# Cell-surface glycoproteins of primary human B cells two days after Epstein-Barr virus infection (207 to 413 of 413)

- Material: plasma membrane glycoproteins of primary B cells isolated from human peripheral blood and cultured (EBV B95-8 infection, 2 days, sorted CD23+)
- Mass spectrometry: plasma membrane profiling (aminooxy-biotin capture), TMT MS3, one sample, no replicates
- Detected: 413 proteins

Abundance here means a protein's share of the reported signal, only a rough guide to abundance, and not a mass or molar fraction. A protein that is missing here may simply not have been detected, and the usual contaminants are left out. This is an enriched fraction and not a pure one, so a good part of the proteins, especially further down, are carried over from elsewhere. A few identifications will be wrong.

DAG1 (Dystroglycan 1): 710 ppm, known location: secreted and extracellular space; PTPN6 (Tyrosine-protein phosphatase non-receptor type 6): 700 ppm, known location: cytoplasm and nucleus; LUC7L2 (Putative RNA-binding protein Luc7-like 2): 690 ppm, known location: nucleus and nucleoplasm; SERPINH1 (Serpin H1): 690 ppm, known location: endoplasmic reticulum; CD70 (CD70 antigen): 690 ppm, known location: cell membrane; SLC29A1 (Equilibrative nucleoside transporter 1): 690 ppm, known location: basolateral cell membrane and apical cell membrane; TUFM (Elongation factor Tu, mitochondrial): 680 ppm, known location: mitochondrion; FCRL3 (Fc receptor-like protein 3): 680 ppm, known location: cell membrane and cell projection; TNFRSF14 (Tumor necrosis factor receptor superfamily member 14): 680 ppm, known location: cell membrane; SFN (14-3-3 protein sigma): 680 ppm, known location: cytoplasm and nucleus; HSPA9 (Stress-70 protein, mitochondrial): 670 ppm, known location: mitochondrion and nucleus; BTLA (B- and T-lymphocyte attenuator): 670 ppm, known location: cell membrane; RPS19 (Small ribosomal subunit protein eS19): 660 ppm, known location: cytoplasm and nucleus; GLG1 (Golgi apparatus protein 1): 660 ppm, known location: Golgi and cytoplasm; CD72 (B-cell differentiation antigen CD72): 640 ppm, known location: membrane; TUBA1B (Tubulin alpha-1B chain): 640 ppm, known location: cytoplasm and cytoskeleton; EZR (Ezrin): 630 ppm, known location: apical cell membrane and cell projection; LAIR1 (Leukocyte-associated immunoglobulin-like receptor 1): 630 ppm, known location: cell membrane; TPM4 (Tropomyosin alpha-4 chain): 630 ppm, known location: cytoplasm and cytoskeleton; SLC43A2 (Large neutral amino acids transporter small subunit 4): 630 ppm, known location: cell membrane and basolateral cell membrane; PFN1 (Profilin-1): 630 ppm, known location: cytoplasm and cytoskeleton; APOE (Apolipoprotein E): 620 ppm, known location: secreted and extracellular space; SRSF1 (Serine/arginine-rich splicing factor 1): 620 ppm, known location: cytoplasm and nucleus; SELPLG (P-selectin glycoprotein ligand 1): 610 ppm, known location: membrane.
ANXA1 (Annexin A1): 610 ppm, known location: nucleus and cytoplasm; TXN (Thioredoxin): 610 ppm, known location: nucleus and cytoplasm; FCRL5 (Fc receptor-like protein 5): 600 ppm, known location: cell membrane; CD69 (Early activation antigen CD69): 600 ppm, known location: cell membrane; CD99 (CD99 antigen): 590 ppm, known location: membrane; SNAP23 (Synaptosomal-associated protein 23): 590 ppm, known location: cell membrane and synapse; JAK3 (Tyrosine-protein kinase JAK3): 590 ppm, known location: endomembrane system and cytoplasm; ACTB (Actin, cytoplasmic 1): 580 ppm, known location: cytoplasm and cytoskeleton; RPS23 (Small ribosomal subunit protein uS12): 560 ppm, known location: cytoplasm and cytosol; HSPE1 (10 kDa heat shock protein, mitochondrial): 560 ppm, known location: mitochondrion; PDIA3 (Protein disulfide-isomerase A3): 550 ppm, known location: endoplasmic reticulum and melanosome; THRAP3 (Thyroid hormone receptor-associated protein 3): 540 ppm, known location: nucleus and nucleoplasm; LGALS1 (Galectin-1): 540 ppm, known location: secreted and extracellular space; HSPB1 (Heat shock protein beta-1): 530 ppm, known location: cytoplasm and nucleus; NHERF1 (Na(+)/H(+) exchange regulatory cofactor NHE-RF1): 530 ppm, known location: cytoplasm and apical cell membrane; FCGR2C (Low affinity immunoglobulin gamma Fc region receptor II-c): 530 ppm, known location: cytoplasm and cell membrane; PIEZO1 (Piezo-type mechanosensitive ion channel component 1): 530 ppm, known location: endoplasmic reticulum and cell membrane; TNFRSF8 (Tumor necrosis factor receptor superfamily member 8): 530 ppm, known location: cell membrane and cytoplasm; ISG15 (Ubiquitin-like protein ISG15): 520 ppm, known location: cytoplasm and secreted; NCL (Nucleolin): 510 ppm, known location: nucleus and nucleolus; CNNM3 (Metal transporter CNNM3): 510 ppm, known location: cell membrane; TYK2 (Non-receptor tyrosine-protein kinase TYK2): 510 ppm; RPS18 (Small ribosomal subunit protein uS13): 500 ppm, known location: cytoplasm; RPL31 (Large ribosomal subunit protein eL31): 500 ppm, known location: cytoplasm.
ADCY7 (Adenylate cyclase type 7): 500 ppm, known location: membrane; ORAI1 (Calcium release-activated calcium channel protein 1): 490 ppm, known location: cell membrane and basolateral cell membrane; TREML2 (Trem-like transcript 2 protein): 490 ppm, known location: cell membrane; CCT8 (T-complex protein 1 subunit theta): 480 ppm, known location: cytoplasm and cytoskeleton; GSN (Gelsolin): 480 ppm, known location: cytoplasm and cytoskeleton; RPL5 (Large ribosomal subunit protein uL18): 460 ppm, known location: cytoplasm and nucleus; RPL23 (Large ribosomal subunit protein uL14): 460 ppm, known location: cytoplasm; TUBB2A (Tubulin beta-2A chain): 450 ppm, known location: cytoplasm and cytoskeleton; ADAM10 (Disintegrin and metalloproteinase domain-containing protein 10): 440 ppm, known location: cell membrane and Golgi; S100A6 (Protein S100-A6): 440 ppm, known location: nucleus and cytoplasm; H2AX (Histone H2AX): 440 ppm, known location: nucleus and chromosome; PLEK (Pleckstrin): 440 ppm; HADHA (Trifunctional enzyme subunit alpha, mitochondrial): 430 ppm, known location: mitochondrion; CPS1 (Carbamoyl-phosphate synthase [ammonia], mitochondrial): 430 ppm, known location: mitochondrion and nucleus; SLC7A6 (Y+L amino acid transporter 2): 430 ppm, known location: cell membrane; TAGLN (Transgelin): 430 ppm, known location: cytoplasm; ANTXR2 (Anthrax toxin receptor 2): 430 ppm, known location: cell membrane and endoplasmic reticulum; HNRNPK (Heterogeneous nuclear ribonucleoprotein K): 430 ppm, known location: cytoplasm and nucleus; NIBAN3 (Protein Niban 3): 420 ppm; CYFIP2 (Cytoplasmic FMR1-interacting protein 2): 410 ppm, known location: cytoplasm and nucleus; BMPR2 (Bone morphogenetic protein receptor type-2): 410 ppm, known location: cell membrane; ATP5F1A (ATP synthase F(1) complex subunit alpha, mitochondrial): 410 ppm, known location: mitochondrion and cell membrane; NOTCH2 (Neurogenic locus notch homolog protein 2): 410 ppm, known location: cell membrane and nucleus; CAPZB (F-actin-capping protein subunit beta): 400 ppm, known location: cytoplasm and cytoskeleton.
SCRIB (Protein scribble homolog): 400 ppm, known location: cell membrane and cell junction; ENG (Endoglin): 400 ppm, known location: cell membrane; HGFAC (Hepatocyte growth factor activator serine protease): 390 ppm, known location: secreted; CAV1 (Caveolin-1): 390 ppm, known location: Golgi and cell membrane; BTN2A1 (Butyrophilin subfamily 2 member A1): 390 ppm, known location: membrane; LAMP1 (Lysosome-associated membrane glycoprotein 1): 380 ppm, known location: lysosome and endosome membrane; EVI2A (Protein EVI2A): 380 ppm, known location: membrane; CNR2 (Cannabinoid receptor 2): 380 ppm, known location: cell membrane and cell projection; AZGP1 (Zinc-alpha-2-glycoprotein): 370 ppm, known location: secreted; RPS3A (Small ribosomal subunit protein eS1): 370 ppm, known location: cytoplasm and nucleus; TMEM154 (Transmembrane protein 154): 370 ppm, known location: membrane; RPL32 (Large ribosomal subunit protein eL32): 370 ppm, known location: cytoplasm; PALS2 (Protein PALS2): 360 ppm, known location: membrane; FAM234A (Protein FAM234A): 360 ppm, known location: membrane; TKT (Transketolase): 360 ppm; RPN1 (Dolichyl-diphosphooligosaccharide--protein glycosyltransferase subunit 1): 360 ppm, known location: endoplasmic reticulum and melanosome; BASP1 (Brain acid soluble protein 1): 350 ppm, known location: cell membrane and cell projection; PACC1 (Proton-activated chloride channel): 350 ppm, known location: cell membrane; SWAP70 (Switch-associated protein 70): 350 ppm, known location: cytoplasm and cell membrane; RPL3 (Large ribosomal subunit protein uL3): 350 ppm, known location: nucleus and nucleolus; TMSB10 (Thymosin beta-10): 350 ppm, known location: cytoplasm and cytoskeleton; CYRIB (CYFIP-related Rac1 interactor B): 340 ppm, known location: membrane and mitochondrion; CALD1 (Caldesmon): 340 ppm, known location: cytoplasm and cytoskeleton; LRPPRC (Leucine-rich PPR motif-containing protein, mitochondrial): 340 ppm, known location: mitochondrion and nucleus.
RPS11 (Small ribosomal subunit protein uS17): 340 ppm, known location: cytoplasm and nucleus; PCCB (Propionyl-CoA carboxylase beta chain, mitochondrial): 340 ppm, known location: mitochondrion; APCS (Serum amyloid P-component): 340 ppm, known location: secreted; TGFBR2 (TGF-beta receptor type-2): 330 ppm, known location: cell membrane and membrane raft; TUBB1 (Tubulin beta-1 chain): 330 ppm, known location: cytoplasm and cytoskeleton; PGK1 (Phosphoglycerate kinase 1): 330 ppm, known location: cytoplasm and cytosol; RPL13 (Large ribosomal subunit protein eL13): 320 ppm, known location: cytoplasm; PHB2 (Prohibitin-2): 310 ppm, known location: mitochondrion and cytoplasm; FCGR2B (Low affinity immunoglobulin gamma Fc region receptor II-b): 310 ppm, known location: cell membrane; MPZL1 (Myelin protein zero-like protein 1): 310 ppm, known location: membrane; PPIB (Peptidyl-prolyl cis-trans isomerase B): 300 ppm, known location: virion and endoplasmic reticulum; P2RY10 (Putative P2Y purinoceptor 10): 300 ppm, known location: cell membrane; MCCC2 (Methylcrotonoyl-CoA carboxylase beta chain, mitochondrial): 290 ppm, known location: mitochondrion; YBX1 (Y-box-binding protein 1): 280 ppm, known location: cytoplasm and nucleus; RPL18A (Large ribosomal subunit protein eL20): 270 ppm, known location: cytoplasm; CPNE3 (Copine-3): 270 ppm, known location: nucleus and cytoplasm; CLIC1 (Chloride intracellular channel protein 1): 270 ppm, known location: nucleus and cytoplasm; RPS2 (Small ribosomal subunit protein uS5): 260 ppm, known location: cytoplasm and nucleus; IL2RG (Cytokine receptor common subunit gamma): 260 ppm, known location: cell membrane and cell surface; RPL36A (Large ribosomal subunit protein eL42): 260 ppm, known location: cytoplasm; DDX46 (Probable ATP-dependent RNA helicase DDX46): 260 ppm, known location: nucleus and cajal body; RASAL3 (RAS protein activator like-3): 250 ppm, known location: cytoplasm and cell cortex; SLC43A1 (Large neutral amino acids transporter small subunit 3): 250 ppm, known location: cell membrane and apical cell membrane; SERINC3 (Serine incorporator 3): 250 ppm, known location: cell membrane and Golgi.
SERBP1 (SERPINE1 mRNA-binding protein 1): 250 ppm, known location: cytoplasm and nucleus; TPM3 (Tropomyosin alpha-3 chain): 250 ppm, known location: cytoplasm and cytoskeleton; RPL26 (Large ribosomal subunit protein uL24): 240 ppm, known location: cytoplasm; CNNM4 (Metal transporter CNNM4): 240 ppm, known location: cell membrane; RPL8 (Large ribosomal subunit protein uL2): 230 ppm, known location: cytoplasm; TAGLN2 (Transgelin-2): 230 ppm; DOCK10 (Dedicator of cytokinesis protein 10): 230 ppm, known location: nucleus and cytoplasm; NCSTN (Nicastrin): 230 ppm, known location: membrane and cytoplasmic vesicle membrane; RPL13A (Large ribosomal subunit protein uL13): 230 ppm, known location: cytoplasm; IL17RA (Interleukin-17 receptor A): 220 ppm, known location: cell membrane and secreted; RPS9 (Small ribosomal subunit protein uS4): 220 ppm, known location: cytoplasm and nucleus; RPL29 (Large ribosomal subunit protein eL29): 220 ppm, known location: cytoplasm; TXNDC5 (Thioredoxin domain-containing protein 5): 210 ppm, known location: endoplasmic reticulum; RPL10 (Large ribosomal subunit protein uL16): 210 ppm, known location: cytoplasm; MDH2 (Malate dehydrogenase, mitochondrial): 210 ppm, known location: mitochondrion; RPS17 (Small ribosomal subunit protein eS17): 210 ppm, known location: cytoplasm and nucleus; RPL4 (Large ribosomal subunit protein uL4): 210 ppm, known location: cytoplasm; CNP (2',3'-cyclic-nucleotide 3'-phosphodiesterase): 210 ppm, known location: membrane and melanosome; XRCC5 (X-ray repair cross-complementing protein 5): 200 ppm, known location: nucleus and nucleolus; S100A11 (Protein S100-A11): 200 ppm, known location: cytoplasm and nucleus; RPL21 (Large ribosomal subunit protein eL21): 200 ppm, known location: cytoplasm and cytosol; SLC44A1 (Choline transporter-like protein 1): 200 ppm, known location: cell membrane and mitochondrion; RPS10 (Small ribosomal subunit protein eS10): 190 ppm, known location: cytoplasm and nucleus; RPS12 (Small ribosomal subunit protein eS12): 190 ppm, known location: cytoplasm and nucleus.
RPL12 (Large ribosomal subunit protein uL11): 190 ppm, known location: cytoplasm; RPS20 (Small ribosomal subunit protein uS10): 190 ppm, known location: cytoplasm; PODXL (Podocalyxin): 190 ppm, known location: apical cell membrane and cell projection; TTYH3 (Protein tweety homolog 3): 190 ppm, known location: cell membrane; MSN (Moesin): 190 ppm, known location: cell membrane and cytoplasm; PLEC (Plectin): 190 ppm, known location: cytoplasm and cytoskeleton; SPPL2B (Signal peptide peptidase-like 2B): 190 ppm, known location: cell membrane and Golgi; HNRNPU (Heterogeneous nuclear ribonucleoprotein U): 180 ppm, known location: nucleus and chromosome; RPL38 (Large ribosomal subunit protein eL38): 180 ppm, known location: cytoplasm; SLC4A1 (Band 3 anion transport protein): 180 ppm, known location: cell membrane and basolateral cell membrane; IL21R (Interleukin-21 receptor): 170 ppm, known location: membrane; IL1RAP (Interleukin-1 receptor accessory protein): 170 ppm, known location: cell membrane and secreted; THBS1 (Thrombospondin-1): 170 ppm, known location: secreted and cell surface; DYNLL1 (Dynein light chain 1, cytoplasmic): 170 ppm, known location: cytoplasm and cytoskeleton; RNF149 (E3 ubiquitin-protein ligase RNF149): 160 ppm, known location: membrane; RPL28 (Large ribosomal subunit protein eL28): 160 ppm, known location: cytoplasm; VCL (Vinculin): 160 ppm, known location: cell membrane and cell junction; C4BPA (C4b-binding protein alpha chain): 160 ppm, known location: secreted; ITGAV (Integrin alpha-V): 160 ppm, known location: cell membrane and cell junction; LGALS9 (Galectin-9): 150 ppm, known location: cytoplasm and nucleus; IMMT (MICOS complex subunit MIC60): 150 ppm, known location: mitochondrion; DDR1 (Epithelial discoidin domain-containing receptor 1): 150 ppm, known location: cell membrane and secreted; CCT2 (T-complex protein 1 subunit beta): 150 ppm, known location: cytoplasm; NCAM1 (Neural cell adhesion molecule 1): 140 ppm, known location: cell membrane and secreted.
H1-3 (Histone H1.3): 140 ppm, known location: nucleus and chromosome; PRDX2 (Peroxiredoxin-2): 140 ppm, known location: cytoplasm; LDHA (L-lactate dehydrogenase A chain): 140 ppm, known location: cytoplasm; HNRNPM (Heterogeneous nuclear ribonucleoprotein M): 140 ppm, known location: nucleus and nucleolus; VDAC1 (Non-selective voltage-gated ion channel VDAC1): 140 ppm, known location: mitochondrion and cell membrane; CAND1 (Cullin-associated NEDD8-dissociated protein 1): 140 ppm, known location: cytoplasm and nucleus; GYPC (Glycophorin-C): 140 ppm, known location: cell membrane; PABPC1 (Polyadenylate-binding protein 1): 140 ppm, known location: cytoplasm and stress granule; UCHL1 (Ubiquitin carboxyl-terminal hydrolase isozyme L1): 130 ppm, known location: cytoplasm and endoplasmic reticulum; SEMA4B (Semaphorin-4B): 130 ppm, known location: membrane; EEF1B2 (Elongation factor 1-beta): 130 ppm; RPL35A (Large ribosomal subunit protein eL33): 130 ppm, known location: cytoplasm; MILR1 (Allergin-1): 130 ppm, known location: cell membrane; PA2G4 (Proliferation-associated protein 2G4): 130 ppm, known location: cytoplasm and nucleus; SLC39A6 (Zinc transporter ZIP6): 130 ppm, known location: cell membrane and cell projection; CD99L2 (CD99 antigen-like protein 2): 130 ppm, known location: cell membrane and cell junction; LRRC8D (Volume-regulated anion channel subunit LRRC8D): 120 ppm, known location: cell membrane and endoplasmic reticulum; DPP4 (Dipeptidyl peptidase 4): 110 ppm, known location: secreted and cell membrane; RPS6 (Small ribosomal subunit protein eS6): 110 ppm, known location: cytoplasm and nucleus; SLC26A6 (Solute carrier family 26 member 6): 100 ppm, known location: cell membrane and apical cell membrane; MAP4 (Microtubule-associated protein 4): 100 ppm, known location: cytoplasm and cytoskeleton; RPS4X (Small ribosomal subunit protein eS4, X isoform): 100 ppm, known location: cytoplasm and nucleus; P2RY11 (P2Y purinoceptor 11): 97 ppm, known location: cell membrane; IFNAR1 (Interferon alpha/beta receptor 1): 92 ppm, known location: cell membrane and late endosome.
RPL18 (Large ribosomal subunit protein eL18): 92 ppm, known location: cytoplasm and cytosol; RPS13 (Small ribosomal subunit protein uS15): 92 ppm, known location: cytoplasm and nucleus; PDLIM1 (PDZ and LIM domain protein 1): 90 ppm, known location: cytoplasm and cytoskeleton; UBAP2L (Ubiquitin-associated protein 2-like): 87 ppm, known location: nucleus and chromosome; RPS5 (Small ribosomal subunit protein uS7): 82 ppm, known location: cytoplasm and nucleus; RPL34 (Large ribosomal subunit protein eL34): 80 ppm, known location: cytoplasm and cytosol; SPINT1 (Kunitz-type protease inhibitor 1): 77 ppm, known location: secreted and cytoplasm; RPS21 (Small ribosomal subunit protein eS21): 72 ppm, known location: cytoplasm and cytosol; CAPRIN1 (Caprin-1): 67 ppm, known location: cytoplasm and cytoplasmic ribonucleoprotein granule; RPL23A (Large ribosomal subunit protein uL23): 67 ppm, known location: cytoplasm and nucleus; RPL6 (Large ribosomal subunit protein eL6): 66 ppm, known location: cytoplasm and cytosol; RPL27A (Large ribosomal subunit protein uL15): 63 ppm, known location: cytoplasm; RPS8 (Small ribosomal subunit protein eS8): 56 ppm, known location: cytoplasm and membrane; RPS15A (Small ribosomal subunit protein uS8): 48 ppm, known location: cytoplasm and nucleus; EIF1AX (Eukaryotic translation initiation factor 1A, X-chromosomal): 46 ppm, known location: cytoplasm.